Mus musculus Znhit6 (Box C/D snoRNA protein 1)

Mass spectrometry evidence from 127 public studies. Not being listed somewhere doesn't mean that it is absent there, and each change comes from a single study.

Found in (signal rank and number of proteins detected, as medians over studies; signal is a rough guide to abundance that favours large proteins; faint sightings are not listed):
- E0771 cells	rank 1800 of 6000 (1 study)
- lung adenocarcinoma cells	rank 1800 of 5500 (1 study)
- mIMCD-3 cells	rank 1700 of 5100 (2 studies, 900 to 2600)
- ovary	rank 2200 of 7900 (1 study)
- lymph node T cells	rank 2100 of 7000 (1 study)
- CGR8 cells	rank 2000 of 6000 (1 study)
- NSC-34 cells	rank 2200 of 6300 (1 study)
- ML-1 cells	rank 2400 of 7000 (1 study)
- embryonic stem cells	rank 2200 of 5200 (21 studies, middle half 2000 to 2900)
- BV-2 cells	rank 2400 of 6200 (3 studies, 2300 to 5200)
- Pfa1 cells	rank 2000 of 4100 (1 study)
- RAW264.7 cells	rank 2000 of 3700 (2 studies, 410 to 3500)
- B16-F10 cells	rank 2800 of 7400 (1 study)
- pluripotent stem cells	rank 2800 of 7000 (1 study)
- Th2 cells	rank 2800 of 7200 (2 studies, 2500 to 3200)
- Neuro-2a cells	rank 2900 of 7200 (2 studies, 1700 to 4000)
- anterior presomitic mesoderm	rank 3000 of 7500 (1 study)
- BMA3.1A7 cells	rank 2500 of 5500 (1 study)
- LLC cells	rank 2600 of 5500 (1 study)
- posterior presomitic mesoderm	rank 3000 of 7400 (1 study)
- blood progenitor cells	rank 3200 of 8300 (1 study)
- Hoxb8-FL cells	rank 1800 of 2600 (1 study)
- CD8+ T cells	rank 3000 of 6800 (8 studies, middle half 2400 to 3600)
- neuroblastoma tumor	rank 3300 of 8200 (2 studies, 2600 to 4000)
- J774A.1 cells	rank 2800 of 5900 (1 study)
- somites	rank 3200 of 7500 (1 study)
- IMG microglial cells	rank 3200 of 7700 (2 studies, 2500 to 4000)
- muscle stem cells	rank 3000 of 6900 (1 study)
- immortalized bone marrow-derived macrophages	rank 2900 of 6300 (1 study)
- MH22a cells	rank 3000 of 6300 (1 study)
- embryo	rank 2900 of 5700 (1 study)
- head	rank 3000 of 5800 (1 study)
- primary myoblasts	rank 3100 of 6000 (1 study)
- activated CD4+ T cells	rank 2800 of 4600 (2 studies, 2600 to 2900)
- embryonic fibroblasts	rank 3400 of 6900 (12 studies, middle half 2400 to 4200)
- preCFU-E bone marrow progenitors	rank 2700 of 4400 (1 study)
- NIH-3T3 cells	rank 3400 of 6800 (3 studies, 2900 to 3500)
- N9 microglia	rank 3400 of 6300 (1 study)
- embryo head	rank 3700 of 7400 (1 study)
- spermatogonia	rank 2900 of 4600 (1 study)
- gastruloids	rank 3100 of 5000 (1 study)
- blastocyst	rank 2800 of 4200 (1 study)
- spinal cord stem cell cultures	rank 3100 of 4900 (1 study)
- small cell lung cancer cells	rank 3300 of 5700 (1 study)
- retinal progenitor cells	rank 3100 of 4700 (1 study)
- Hoxb8 progenitor cells	rank 3100 of 4800 (1 study)
- retina	rank 3800 of 7300 (1 study)
- activated B cells	rank 3900 of 7800 (2 studies, 2700 to 5200)
- kidney medullary cells	rank 2900 of 4200 (1 study)
- Hepa 1-6 cells	rank 4000 of 7800 (1 study)
- primary neurons	rank 4400 of 9200 (1 study)
- CD4+ T cells	rank 4000 of 7400 (2 studies, 3700 to 4300)
- pericytes	rank 3300 of 5000 (1 study)
- MutuDC cells	rank 3800 of 6400 (1 study)
- spinal cord neural stem cells	rank 3600 of 5400 (1 study)
- T cells	rank 4000 of 6800 (2 studies, 3200 to 4800)
- C2C12 cells	rank 4200 of 7200 (1 study)
- podocytes	rank 4400 of 7400 (1 study)
- tenocytes	rank 4100 of 6200 (1 study)
- cytotoxic T cells	rank 4400 of 6800 (3 studies, 4000 to 4700)
- pancreatic cancer cells	rank 4500 of 7100 (1 study)
- spleen	rank 4200 of 6100 (1 study)
- hematopoietic progenitor cells	rank 4400 of 6600 (1 study)
- B cells	rank 4900 of 7500 (1 study)
- cortical neurons	rank 5400 of 8600 (1 study)
- bone marrow-derived macrophages	rank 5400 of 7800 (1 study)
- colon	rank 6500 of 9400 (2 studies, 6000 to 6900)

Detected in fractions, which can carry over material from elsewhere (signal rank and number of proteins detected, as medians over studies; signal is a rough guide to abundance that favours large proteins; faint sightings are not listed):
- embryonic stem cells, chromatin	rank 1200 of 7900 (1 study)
- C2C12 cells, nucleus	rank 1100 of 5800 (1 study)

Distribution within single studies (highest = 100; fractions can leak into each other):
- fractions of neural stem cells: cytosol 100, whole 48, nucleus 16

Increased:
- primary B cells from mouse lymph nodes, activated in culture; LPS + IL-4 stimulation vs naive: quantified only in LPS + IL-4 (n=3)
- primary B cells from mouse lymph nodes; activated vs naive: quantified only in Activated control (n=3)
- CD19+ B cells sorted from lymph nodes of adult C57BL/6 mice; LPS and IL-4 (24 h) vs naive: 4.1× (n=3)
- B cells purified from lymph nodes of adult C57BL/6 mice; anti-CD40 (40 h) vs naive: quantified only in CD40 (n=3)
- B cells purified from lymph nodes of adult C57BL/6 mice; anti-CD40 + IL-4 (40 h) vs naive: quantified only in CD40 + IL-4 (n=3)
- B cells purified from lymph nodes of adult C57BL/6 mice; anti-IgM (40 h) vs naive: quantified only in IgM (n=3)
- B cells purified from lymph nodes of adult C57BL/6 mice; anti-IgM + anti-CD40 (40 h) vs naive: quantified only in IgM + CD40 (n=3); this study has 2 more such comparisons
- mouse Ba/F3 pro-B cells expressing JAK2 V617F; Ybx1 shRNA knockdown vs non-targeting shRNA: 2× (n=4)
- blastocysts from C57BL/6J female x PWK/PhJ male mice, cultured in vitro from 8-cell embryos vs full-grown oocytes of C57BL/6J female mice; blastocyst vs full-grown oocyte: quantified only in Blastocyst (n=2)
- primary CD4+ T cells from mice transduced with an empty vector; CD3/CD28 activation for 24 h vs non-stimulated, empty vector: 2.2× (n=4)
- primary CD4+ T cells from mice transduced with an empty vector; CD3/CD28 activation for 48 h vs non-stimulated, empty vector: 2.2× (n=4)
- CD8+ T cells from wild-type mice; CD3/CD28 stimulation for 48 h vs not stimulated, Foxk1 knockout: 4.7× (n=4)
- in vitro activated cytotoxic T lymphocytes from mouse, maintained in IL-2; Usp30 knockout vs wild type, both restimulated with anti-CD3 for 4.5 h plus cycloheximide: 1.6× (n=4)
- mouse embryonic stem cells (E14TG2a) differentiated towards epiblast-like cells; 48 h of epiblast-like cell induction vs untreated: 1.6× (n=4)
- mouse embryonic stem cells (E14TG2a) differentiated towards epiblast-like cells; 72 h of epiblast-like cell induction vs untreated: 1.6× (n=4)
- mouse E14Tg2a embryonic stem cells; serum/LIF steady state vs 2iL ground state: 2× (n=3)
- mouse E14Tg2a embryonic stem cells; epiblast-like stem cells (72 h) vs 2iL ground state: 1.8× (n=3)
- mouse embryonic stem cell-derived gastruloids; 72 h vs 0 h: 1.7× (n=3)
- mouse embryonic stem cell-derived gastruloids; 96 h vs 0 h: 1.7× (n=3)
- mouse embryonic stem cell-derived gastruloids; 120 h vs 0 h: 1.5× (n=3)
- primary hepatocytes isolated from mouse liver, cultured; Lrrc58 siRNA A vs scramble siRNA: 1.4× (n=5)
- intestinal epithelial cells isolated from the colon of mice; wild-type Citrobacter rodentium infection vs uninfected: 1.7× (n=2)
- sorted male germ cells from mouse testis; round spermatids vs late diplotene spermatocytes: 2.8× (n=3)

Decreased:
- splenic follicular B cells from mice, sorted and activated in culture with anti-IgM and IL-4 for 24 h; Myc knockout vs control: 1.9× (n=3)
- primary B cells from mouse lymph nodes, activated in culture; rapamycin vs no rapamycin, both with anti-IgM + anti-CD40 + IL-4: 1.6× (n=3)
- splenic CD23+ B cells from mice, purified and stimulated in vitro; TLR9 ligand added vs none, in wild-type B cells stimulated with anti-IgM and anti-CD40: 1.6× (n=4)
- splenic CD23+ B cells from mice, purified and stimulated in vitro; TLR9 ligand added vs none, in Rock1 knockout B cells stimulated with anti-IgM and anti-CD40: 1.5× (n=4)
- chromatin purified by SPACE from 46C mouse embryonic stem cells; 2i + LIF medium vs serum + LIF medium: 1.8× (n=2)
- mouse kidney medullary (KM) cells; ethanol vs untreated, in Bbs4 knockout cells: quantified only in Bbs4 KO untreated (n=3)
- quiescent primary lung fibroblasts from mice, grown to confluence in culture; 450 mOsm/l medium vs 350 mOsm/l control, both at 37 °C: 1.4× (n=2)
- mouse embryonic fibroblast (MEF) cells; osmotic stress (sucrose 450 mosm/L, 24 h) vs control medium, both mock transfected: 1.5× (n=5)
- primary myoblasts isolated from mouse gastrocnemius muscle and expanded in culture; ERK inhibitor (24 h) vs DMSO: quantified only in DMSO control (n=3)

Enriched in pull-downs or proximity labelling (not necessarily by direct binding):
- streptavidin pull-downs from mouse embryonic stem cells stably expressing BirA* fusion proteins; BirA*-LSD1 pull-down vs BirA*-NLS, retinoic acid for 66 h: 2.6× (n=4)
- anti-FLAG pull-downs from nuclear lysates of mouse embryonic stem cells; Smarca5-FLAG pull-down vs untagged wild-type control pull-down: 3.3× (n=3)
- anti-mAID pull-downs from nuclear extracts of mouse embryonic stem cells with endogenous BRD2-mAID-V5; BRD2 (anti-mAID) pull-down vs IgG control: quantified only in BRD2 pull-down (n=3)
- streptavidin pull-downs of biotinylated proteins from S-phase synchronized mouse NIH3T3 cells; MCM2-TurboID pull-down vs control: quantified only in MCM2 (n=2)
- streptavidin pull-downs of biotinylated proteins from S-phase synchronized mouse NIH3T3 cells; POLE3-TurboID pull-down vs control: quantified only in POLE3 (n=2)
- streptavidin pull-downs with biotinylated RNA oligonucleotides from lysate of mouse NSC-34 cells; Biotin-pd7SK pull-down vs scrambled Biotin-scr control: 17× (n=3)

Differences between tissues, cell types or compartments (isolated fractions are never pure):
- mouse neural stem cells; nucleus vs whole cell input: 3× lower (n=4)
- mouse neural stem cells; nucleus vs cytosol: 6.4× lower (n=4)

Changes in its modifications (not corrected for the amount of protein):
- S39 phosphorylation (Q3UFB2): mouse embryonic stem cells (E14TG2a) differentiated towards epiblast-like cells; 72 h of epiblast-like cell induction vs untreated: 2.4× higher (n=4)
- S39 phosphorylation (Q3UFB2): quiescent primary lung fibroblasts from mice, grown to confluence in culture; 450 mOsm/l medium vs 350 mOsm/l control, both at 37 °C: 1.9× lower (n=2)
- S39 phosphorylation (Q3UFB2): quiescent primary lung fibroblasts from mice, grown to confluence in culture; 32 °C vs 37 °C, both in 350 mOsm/l medium: 1.7× higher (n=2)